## Cathepsin V (CTSV) in Equus caballus [F7BPX8]

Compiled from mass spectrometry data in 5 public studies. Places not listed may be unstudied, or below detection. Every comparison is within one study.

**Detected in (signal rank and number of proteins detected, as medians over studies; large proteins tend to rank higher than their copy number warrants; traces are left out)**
- seminal plasma	#48 of 550 (1 study)
- myofibroblasts	#360 of 3200 (1 study)
- yolk sac fluid	#180 of 660 (1 study)
- superficial digital flexor tendon	#500 of 4600 (1 study)
- deep digital flexor tendon	#850 of 3900 (1 study)
- common digital extensor tendon	#1100 of 3800 (1 study)
- right atrium	#3100 of 4800 (1 study)
- left atrium	#3200 of 4500 (1 study)

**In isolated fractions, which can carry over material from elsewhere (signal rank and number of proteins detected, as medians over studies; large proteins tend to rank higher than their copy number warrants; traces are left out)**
- myofibroblasts, culture medium	#72 of 610 (1 study)
- co-culture, culture medium	#96 of 600 (1 study)

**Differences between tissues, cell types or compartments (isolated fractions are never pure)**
- Equus caballus | superficial digital flexor tendon vs common digital extensor tendon | 2.8-fold higher (n=19)